== CG5902 (Uncharacterized protein CG5902), Drosophila melanogaster ==

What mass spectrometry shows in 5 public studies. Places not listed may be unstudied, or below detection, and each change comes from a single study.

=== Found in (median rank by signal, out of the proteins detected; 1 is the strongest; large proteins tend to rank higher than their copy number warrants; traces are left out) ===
  testis: no. 3400 of 5700 (1 study)
  prepupa: no. 4000 of 6900 (1 study)

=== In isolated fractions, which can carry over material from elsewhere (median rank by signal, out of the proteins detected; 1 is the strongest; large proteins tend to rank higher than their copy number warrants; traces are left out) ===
  L2-4 cells, soluble nuclear extract: no. 760 of 3800 (1 study)
  L2-4 cells, chromatin: no. 1000 of 3400 (1 study)

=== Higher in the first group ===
  Fl(2)d knockdown vs lacZ control knockdown — Drosophila S2R+ cells — quantified only in Fl(2)d knockdown (n=4)

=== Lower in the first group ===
  P. entomophila infection (6 h) vs uninfected — dissected guts of adult male Drosophila melanogaster — 2.6× (n=5)
  P. entomophila infection (16 h) vs uninfected — dissected guts of adult female Drosophila melanogaster — 6.4× (n=5)